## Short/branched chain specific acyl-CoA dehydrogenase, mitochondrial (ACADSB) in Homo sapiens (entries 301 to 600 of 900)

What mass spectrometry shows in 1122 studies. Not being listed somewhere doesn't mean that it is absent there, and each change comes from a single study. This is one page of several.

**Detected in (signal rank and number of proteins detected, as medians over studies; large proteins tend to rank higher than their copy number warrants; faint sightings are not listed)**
induced regulatory T cells | rank 1600 of 3500 (1 study)
hippocampus | rank 1800 of 4200 (3 studies, 780 to 2800)
SK-N-SH cells (Homo sapiens with West Nile virus) | rank 1600 of 3200 (1 study)
LGG275 astrocytoma cells | rank 2000 of 5300 (1 study)
COR-L24 cells | rank 2600 of 8500 (1 study)
conventional CD4+ T cells | rank 1500 of 3000 (1 study)
OVCAR-3 cells | rank 2600 of 8700 (2 studies, 2600 to 2700)
imBMEP-A cells | rank 1700 of 3500 (1 study)
pericytes (Homo sapiens with Human immunodeficiency virus 1 with Severe acute respiratory syndrome coronavirus 2) | rank 2300 of 6500 (1 study)
DKFZ-BT40 cells | rank 2100 of 5600 (1 study)
white matter | rank 1700 of 3600 (3 studies, 1600 to 1800)
UPMD2 cells | rank 1600 of 3200 (1 study)
1321N1 cells | rank 2900 of 11000 (1 study)
peripheral blood leukocytes | rank 1800 of 4100 (1 study)
trophoblast stem cells | rank 2000 of 5200 (2 studies, 1400 to 2700)
RERF-LC-KJ cells | rank 1600 of 3300 (1 study)
OMM2.3 cells | rank 1600 of 3300 (1 study)
DLD-1 cells | rank 1900 of 4600 (7 studies, 1400 to 3200)
AMO-1 cells | rank 2100 of 5300 (1 study)
enteroids | rank 2300 of 6300 (1 study)
bone marrow mesenchymal stromal cells | rank 2000 of 4800 (2 studies, 1600 to 2400)
EOL-1 cells | rank 2200 of 5900 (1 study)
jejunal enteroids | rank 2400 of 6700 (1 study)
IGROV1 cells | rank 2100 of 5200 (1 study)
iPSC-derived macrophages | rank 2100 of 5300 (3 studies, 2000 to 2500)
cerebral organoids | rank 2300 of 6100 (7 studies, 940 to 3200)
NB1 cells | rank 2600 of 8300 (2 studies, 2000 to 3300)
skin | rank 1900 of 4200 (6 studies, 1500 to 3000)
HEK293T cells | rank 2100 of 5400 (41 studies, middle half 1600 to 2400)
osteosarcoma cells | rank 2400 of 7100 (1 study)
SUIT-2.028 cells | rank 1200 of 1700 (1 study)
SK-N-BE(2) cells | rank 2400 of 6600 (2 studies, 2100 to 2600)
A549 cells (Homo sapiens with Severe acute respiratory syndrome coronavirus 2) | rank 2000 of 4500 (3 studies, 1600 to 2200)
PC-3 cells | rank 2300 of 6400 (9 studies, middle half 2100 to 2800)
T-ALL cells | rank 2000 of 4800 (2 studies, 1300 to 2700)
exocrine pancreas parenchyma | rank 1500 of 2500 (1 study)
NALM-6 cells | rank 2700 of 8100 (1 study)
iPSC-derived astrocytes (Homo sapiens with JC polyomavirus) | rank 2600 of 7600 (1 study)
B-ALL cells | rank 1300 of 1800 (1 study)
CD3+ T cells | rank 1700 of 3100 (1 study)
bronchoalveolar lavage fluid | rank 2000 of 4600 (1 study)
peripheral blood leukemia cells | rank 2200 of 5600 (3 studies, 1900 to 2600)
mesangial cells | rank 2500 of 6800 (1 study)
nasal epithelium ALI culture | rank 2000 of 4300 (1 study)
SU.86.86 cells | rank 2700 of 7900 (1 study)
nasal epithelium ALI culture (Homo sapiens with Severe acute respiratory syndrome coronavirus 2) | rank 2000 of 4300 (1 study)
glioblastoma primary cells | rank 1700 of 3200 (1 study)
U1 cells (Homo sapiens with Human immunodeficiency virus 1) | rank 2400 of 6400 (1 study)
KM12SM cells | rank 2500 of 6700 (1 study)
Hs 578T cells | rank 2300 of 5600 (2 studies, 1900 to 2600)
regulatory T cells | rank 1700 of 3100 (1 study)
pancreatic duct-like organoids | rank 2200 of 5200 (2 studies, 1600 to 2700)
ovarian tumor | rank 2600 of 7300 (3 studies, 2300 to 2800)
Caco-2 cells (Homo sapiens with Severe acute respiratory syndrome coronavirus 2) | rank 2100 of 5100 (4 studies, 1600 to 2500)
A549 cells (Homo sapiens with Simian adenovirus Y25 with Severe acute respiratory syndrome coronavirus 2) | rank 2400 of 6400 (1 study)
mesenchymal stem cells | rank 2500 of 6800 (3 studies, 1400 to 3800)
hTERT RPE-1 cells | rank 2600 of 7100 (3 studies, 2100 to 3500)
skin fibroblasts | rank 1900 of 3900 (6 studies, 340 to 2400)
WaGa cells (Homo sapiens with Merkel cell polyomavirus) | rank 2000 of 4200 (1 study)
iPSC-derived astrocytes | rank 2500 of 6800 (4 studies, 680 to 3600)
SNU-387 cells | rank 2400 of 6300 (2 studies, 2100 to 2800)
intestinal epithelial cell monolayers | rank 2300 of 5500 (1 study)
451Lu cells | rank 1900 of 4000 (1 study)
HPAC cells | rank 2400 of 6100 (1 study)
U-87 MG cells | rank 2600 of 7400 (3 studies, 1400 to 4800)
HL-60 cells | rank 2300 of 5500 (4 studies, 990 to 3300)
SD-1 cells | rank 2300 of 5700 (1 study)
Ewing sarcoma xenograft tumors (Homo sapiens with Mus musculus) | rank 2300 of 5600 (1 study)
iPSC-derived cortical neurons | rank 2300 of 5500 (2 studies, 1200 to 3300)
CaOV3 cells | rank 2200 of 5000 (1 study)
pluripotent stem cells | rank 2300 of 5600 (1 study)
embryonic stem cells | rank 2600 of 6900 (5 studies, 1500 to 3100)
skull bone marrow | rank 2000 of 4300 (1 study)
MCF7 and T47D cells | rank 2700 of 7400 (1 study)
ML-2 cells | rank 2400 of 5800 (1 study)
giant cell tumor of bone cells | rank 2600 of 7000 (1 study)
midbrain organoids | rank 2500 of 6300 (1 study)
SUM159PT cells | rank 2400 of 6000 (4 studies, 1900 to 2800)
liver endothelial cells | rank 2900 of 8400 (1 study)
urothelial tumoroids | rank 1900 of 3800 (1 study)
dental pulp stem cells | rank 2100 of 4400 (1 study)
melanoma | rank 2700 of 7300 (3 studies, 2100 to 4600)
epithelial cells | rank 1700 of 2900 (1 study)
NB4 cells | rank 2200 of 4900 (2 studies, 2000 to 2400)
HFFF-TERT fibroblasts (Homo sapiens with human cytomegalovirus) | rank 2400 of 5800 (1 study)
ReN-derived astrocytes | rank 1500 of 2300 (1 study)
pancreatic tumor epithelium | rank 1800 of 3200 (1 study)
A549-ACE2 cells | rank 2400 of 5700 (3 studies, 1800 to 2700)
dermal fibroblasts | rank 2400 of 5800 (7 studies, 2000 to 3700)
muscle-tendon tissue | rank 1700 of 3000 (1 study)
Huh-7 Lunet cells | rank 1600 of 2700 (1 study)
A-498 cells | rank 2700 of 7400 (1 study)
A375 cells | rank 2500 of 6000 (13 studies, middle half 1900 to 2900)
U2OS cells | rank 2700 of 7000 (10 studies, middle half 2300 to 3000)
ARPE-19 cells | rank 2900 of 8300 (1 study)
A549-ACE2 cells (Homo sapiens with Severe acute respiratory syndrome coronavirus 2) | rank 2400 of 5700 (3 studies, 1800 to 3000)
A549 cells (Homo sapiens with Influenza B virus) | rank 2300 of 5300 (1 study)
iPSC-derived neurons | rank 2600 of 6800 (6 studies, 1800 to 2800)
monocyte-derived macrophages | rank 2400 of 5800 (5 studies, 1700 to 2500)
RCC4 cells | rank 2600 of 6300 (1 study)
2102Ep cells | rank 1800 of 3200 (1 study)
blood neutrophils | rank 2100 of 4400 (2 studies)
BT40 cells | rank 2200 of 4600 (1 study)
meibomian gland carcinoma cells | rank 2000 of 3800 (1 study)
Calu-3 cells | rank 2800 of 7400 (2 studies, 2300 to 3200)
aortic endothelial cells | rank 3000 of 8600 (1 study)
pancreatic β-like cell spheroids | rank 1600 of 2400 (1 study)
bone marrow mesenchymal stem cells | rank 2400 of 5500 (2 studies, 2100 to 2700)
AGS cells | rank 2300 of 5300 (3 studies, 1900 to 2500)
intrahepatic cholangiocarcinoma cell lines | rank 1700 of 2700 (1 study)
OCI-AML5 cells | rank 2500 of 5900 (1 study)
neuroepithelial stem cells | rank 1800 of 3200 (1 study)
leukemic stem/progenitor cells | rank 2900 of 7800 (1 study)
RMG-1 cells | rank 1600 of 2500 (1 study)
internal thoracic artery endothelial cells | rank 1800 of 3000 (1 study)
SW620 cells | rank 2700 of 6700 (4 studies, 1800 to 3000)
glioblastoma cells | rank 2300 of 5000 (6 studies, 1300 to 3900)
activated CD4+ T cells | rank 1900 of 3400 (1 study)
Panc 10.05 cells | rank 2400 of 5500 (1 study)
BT-549 cells | rank 2700 of 7000 (3 studies, 2400 to 4200)
monocytes (Homo sapiens with Zika virus) | rank 1800 of 2800 (1 study)
patient-derived glioblastoma cells | rank 2100 of 4100 (1 study)
MM.1S cells | rank 2700 of 6800 (5 studies, 2100 to 3100)
SK-OV-3 cells | rank 2300 of 4800 (3 studies, 2000 to 2300)
SKOV3-IP1 cells | rank 2600 of 6300 (1 study)
fibroblastic foci | rank 1700 of 2700 (1 study)
CD34+ hematopoietic stem/progenitor cells | rank 2800 of 7000 (1 study)
A673 cells | rank 2600 of 5900 (2 studies, 2400 to 2700)
brainstem organoids | rank 1800 of 3000 (1 study)
JJN-3 cells | rank 3100 of 8400 (1 study)
SH-SY5Y cells | rank 2900 of 7500 (10 studies, middle half 2500 to 3000)
RS4;11 cells | rank 2600 of 5800 (1 study)
CD8+ T cells | rank 1600 of 2400 (2 studies, 1400 to 1800)
PEO1 cells | rank 2700 of 6300 (1 study)
induced pluripotent stem cells | rank 3000 of 7800 (14 studies, middle half 2200 to 3300)
lung endothelial cells | rank 3100 of 8500 (1 study)
pancreatic stroma | rank 2500 of 5300 (1 study)
CD4+ CAR-T cells | rank 2400 of 5100 (1 study)
Flp-In 293 cells | rank 3000 of 7700 (1 study)
endothelial colony forming cells | rank 3100 of 8300 (1 study)
meninges | rank 1700 of 2400 (1 study)
thymus | rank 1900 of 3100 (1 study)
MDA-MB-231 cells | rank 2600 of 5700 (19 studies, middle half 1700 to 3400)
Jurkat cells | rank 2700 of 6500 (14 studies, middle half 2200 to 3100)
epidermis | rank 1700 of 2600 (1 study)
cardiac endothelial cells | rank 3100 of 8400 (1 study)
KGN cells | rank 2200 of 4100 (1 study)
DAOY cells | rank 2900 of 7000 (1 study)
HSC-6 cells | rank 1900 of 3200 (1 study)
kidney tubular epithelial cells | rank 3300 of 9200 (1 study)
telencephalic organoids | rank 2600 of 5900 (1 study)
coronary artery endothelial cells | rank 2100 of 3900 (2 studies)
fibroblasts (Homo sapiens with Human betaherpesvirus 5) | rank 2800 of 6900 (1 study)
ABC-1 cells | rank 2000 of 3300 (1 study)
Calu-3 cells (Homo sapiens with Severe acute respiratory syndrome coronavirus 2) | rank 3000 of 7400 (4 studies, 2600 to 3800)
SET-2 cells | rank 2600 of 5900 (1 study)
kidney endothelial cells | rank 3200 of 8500 (1 study)
WM239A cells | rank 2900 of 7200 (1 study)
bone marrow stromal stem cells | rank 2100 of 3700 (1 study)
fibroblasts (Homo sapiens with human cytomegalovirus) | rank 2800 of 6600 (1 study)
blood outgrowth endothelial cells | rank 3200 of 8300 (1 study)
brain endothelial cells | rank 3200 of 8500 (1 study)
SW1710 cells | rank 1800 of 2500 (1 study)
HFF-1 cells | rank 3000 of 7200 (2 studies, 2300 to 3600)
ileum | rank 2100 of 3500 (1 study)
cancer-associated fibroblasts | rank 2900 of 6700 (2 studies, 2100 to 3600)
H9 embryonic stem cells | rank 2400 of 4600 (1 study)
skull | rank 2300 of 4200 (2 studies, 1900 to 2600)
H4 cells | rank 2500 of 5100 (1 study)
HFFF-TERT fibroblasts (Homo sapiens with Human betaherpesvirus 5) | rank 3000 of 7000 (2 studies, 2500 to 3400)
LN-229 cells | rank 1900 of 2900 (1 study)
pancreatic ductal adenocarcinoma xenograft (Homo sapiens with Mus musculus) | rank 1900 of 2800 (1 study)
mobilized peripheral blood CD34+ cells | rank 3200 of 8300 (1 study)
pleura | rank 2600 of 5500 (1 study)
HaCaT cells | rank 3200 of 8400 (3 studies, 3000 to 3800)
motor cortex | rank 2000 of 3000 (1 study)
NCI-H660 cells | rank 3500 of 9500 (1 study)
OV81.2 cells | rank 3000 of 7200 (1 study)
neurons | rank 2700 of 5800 (1 study)
olfactory mucosa | rank 2100 of 3300 (1 study)
HUVEC | rank 3100 of 7500 (4 studies, 1700 to 4100)
HFF-1 cells (Homo sapiens with Human betaherpesvirus 5) | rank 2500 of 5100 (1 study)
Merkel cell carcinoma xenograft tumor (Homo sapiens with Mus musculus) | rank 3700 of 11000 (1 study)
GP2d cells | rank 2800 of 6200 (1 study)
H1944 cells | rank 1800 of 2700 (1 study)
HFFF-TERT fibroblasts | rank 3000 of 6900 (2 studies, 2200 to 3700)
SCC13 cells | rank 2400 of 4400 (1 study)
pancreatic cancer cell lines | rank 2100 of 3500 (1 study)
HFFF2 cells | rank 3000 of 6700 (1 study)
vertebra bone marrow | rank 2700 of 5400 (1 study)
monocytes | rank 2100 of 3400 (2 studies, 1600 to 2600)
NCI-H2030 cells | rank 2900 of 6200 (1 study)
iPSC-derived neuronal cells | rank 3200 of 7600 (1 study)
UM-UC-3 cells | rank 2300 of 4100 (2 studies, 1400 to 3300)
A549-ACE2 cells (Homo sapiens with Severe acute respiratory syndrome-related coronavirus) | rank 2700 of 5700 (1 study)
hematopoietic stem cells | rank 2100 of 3500 (1 study)
neural progenitor cells | rank 3100 of 7300 (3 studies, 2800 to 3500)
HT-1080 cells | rank 3400 of 8500 (2 studies, 2800 to 4000)
A375R cells | rank 2800 of 5600 (1 study)
U937 cells | rank 2800 of 5800 (5 studies, 2600 to 3600)
HFFF-TERT fibroblasts (Homo sapiens with Vaccinia virus) | rank 3100 of 6900 (2 studies, 2300 to 3800)
fibroblasts | rank 3000 of 6800 (5 studies, 1800 to 4200)
KBM-7 cells | rank 3200 of 7500 (1 study)
A431/CCKBR cells | rank 2200 of 3500 (1 study)
SK-N-BE(2) cells (Homo sapiens with Human alphaherpesvirus 3) | rank 2800 of 5600 (1 study)
THP-1 cells | rank 2800 of 5900 (13 studies, middle half 2600 to 3300)
ES-2 cells | rank 2600 of 4800 (1 study)
aortic valve | rank 2300 of 3800 (1 study)
LX-2 cells | rank 3200 of 7300 (2 studies, 2300 to 4100)
KCNR cells | rank 3500 of 8700 (1 study)
pancreatic tumor | rank 3400 of 8200 (2 studies)
adipose tissue mast cells | rank 2000 of 3000 (1 study)
entorhinal cortex | rank 2600 of 4800 (1 study)
Kasumi-1 cells | rank 2700 of 5000 (2 studies, 2500 to 2900)
skin mast cells | rank 2000 of 2900 (1 study)
skin-derived mast cells | rank 2400 of 4100 (1 study)
tear fluid | rank 2100 of 3200 (2 studies, 2100 to 2200)
BxPC-3 cells | rank 2200 of 3400 (2 studies)
glioblastoma tumor | rank 2100 of 3100 (1 study)
double-positive cells | rank 2900 of 5800 (1 study)
A2780 cells | rank 3200 of 7300 (3 studies, 2700 to 3400)
MOLT-4 cells | rank 2800 of 5600 (2 studies, 2200 to 3500)
temporal lobe | rank 2300 of 3800 (1 study)
Tig120 fibroblasts | rank 2200 of 3500 (1 study)
mature monocyte-derived dendritic cells (Homo sapiens with human herpesvirus 2) | rank 2400 of 3800 (1 study)
brain organoids (Homo sapiens with Oropouche virus) | rank 2800 of 5200 (1 study)
PL-21 cells | rank 2900 of 5700 (1 study)
pelvis bone marrow | rank 2800 of 5500 (1 study)
pelvis | rank 2800 of 5400 (1 study)
endothelial cells | rank 2500 of 4300 (1 study)
SKM-1 cells | rank 3000 of 6000 (1 study)
peripheral blood AML blasts | rank 2900 of 5500 (1 study)
neutrophils | rank 2700 of 5000 (1 study)
THP-1 cells (Homo sapiens with Semliki Forest virus) | rank 2700 of 4900 (1 study)
HPB-ALL cells | rank 2200 of 3200 (1 study)
diffuse intrinsic pontine glioma cells | rank 2400 of 3800 (1 study)
SW1990 cells | rank 3300 of 7000 (1 study)
HFFF2 cells (Homo sapiens with Human betaherpesvirus 5) | rank 3200 of 6800 (1 study)
SK-MEL-239 cells | rank 2700 of 4700 (1 study)
high-grade glioma | rank 2600 of 4600 (1 study)
mature monocyte-derived dendritic cells | rank 2400 of 3800 (1 study)
CA1 region of hippocampus | rank 2900 of 5300 (1 study)
PLB-985 cells | rank 3000 of 5900 (1 study)
K562 cells | rank 3300 of 6900 (17 studies, middle half 2600 to 4000)
iPSC-derived podocytes | rank 2300 of 3400 (1 study)
THP-1 macrophages | rank 3000 of 5600 (4 studies, 1900 to 3800)
MAST109 cells | rank 3700 of 8700 (1 study)
HMy2.C1R cells | rank 3500 of 7700 (1 study)
OE19 cells | rank 2300 of 3200 (1 study)
keratinocytes | rank 2500 of 3800 (1 study)
K029A cells | rank 3200 of 6600 (1 study)
OCI-AML2 cells | rank 2900 of 5200 (2 studies, 2600 to 3200)
low-grade serous ovarian cancer cells | rank 2300 of 3400 (1 study)
pancreatic stellate cells | rank 2600 of 4200 (1 study)
bronchial epithelial cells | rank 2700 of 4600 (2 studies, 1700 to 3700)
SIG-M5 cells | rank 3100 of 5800 (1 study)
perirhinal cortex | rank 2800 of 4900 (1 study)
IMR-90 cells | rank 3500 of 7500 (1 study)
JeKo-1 cells | rank 3000 of 5500 (1 study)
OCI-AML3 cells | rank 2700 of 4300 (3 studies, 2200 to 2900)
Mast97 cells | rank 3800 of 8700 (1 study)
PNT1A cells | rank 3000 of 5300 (1 study)
KM12 cells | rank 3000 of 5500 (2 studies, 2000 to 4000)
BT-20 cells | rank 3200 of 6000 (2 studies, 2700 to 3700)
urinary bladder | rank 2800 of 4600 (1 study)
BJ-5ta cells | rank 3300 of 6400 (1 study)
embryoid bodies | rank 2800 of 4700 (1 study)
renal proximal tubular epithelial cells | rank 3600 of 7500 (1 study)
SCaBER cells | rank 3000 of 5400 (1 study)
macrophages | rank 2600 of 3900 (1 study)
brain microvascular endothelial cells | rank 3000 of 5100 (4 studies, 2500 to 4600)
C-28/I2 cells | rank 2600 of 3800 (1 study)
cholangiocytes | rank 3600 of 7500 (1 study)
EGI-1 cells | rank 3200 of 5800 (1 study)
MOLM-13 cells | rank 3200 of 5800 (3 studies, 1200 to 4400)
mature monocyte-derived dendritic cells (Homo sapiens with human herpesvirus 1) | rank 2600 of 3800 (1 study)
BLM cells | rank 3700 of 7700 (1 study)
NIH:OVCAR-3 cells | rank 2900 of 4900 (1 study)
NBL-S cells | rank 2600 of 3900 (1 study)
LOUCY cells | rank 2500 of 3600 (1 study)
HMC3 cells | rank 3800 of 8100 (2 studies)
THP-1 macrophages (Homo sapiens with Vaccinia virus) | rank 3600 of 7200 (1 study)
renal proximal tubular epithelial cells (Homo sapiens with BK polyomavirus) | rank 3700 of 7500 (1 study)
tumor | rank 3300 of 6200 (1 study)
differentiated neural progenitor cells | rank 3300 of 5900 (1 study)
H460 cells | rank 2900 of 4800 (2 studies, 1800 to 4100)
HPNE cells | rank 3000 of 4900 (1 study)
germinal vesicle oocytes | rank 3300 of 6000 (1 study)
BeWo b30 cells | rank 2700 of 4000 (1 study)
2-cell embryo | rank 3300 of 6100 (1 study)
CD34+ bone marrow cells | rank 2700 of 4100 (1 study)
neural stem cells | rank 3900 of 8400 (2 studies, 3000 to 4900)
SK-MEL-147 cells | rank 3800 of 8000 (1 study)
T24 cells | rank 3300 of 5700 (3 studies, 1400 to 3400)
NCI-H1568 cells | rank 3600 of 7200 (1 study)
1BR3-hTERT cells | rank 3700 of 7400 (1 study)
coronary artery smooth muscle cells | rank 2700 of 4000 (1 study)
HaCaT cells (Homo sapiens with Human alphaherpesvirus 1) | rank 3500 of 6600 (1 study)
lung microvascular endothelial cells | rank 3000 of 4600 (1 study)
MM6 cells | rank 3400 of 5900 (1 study)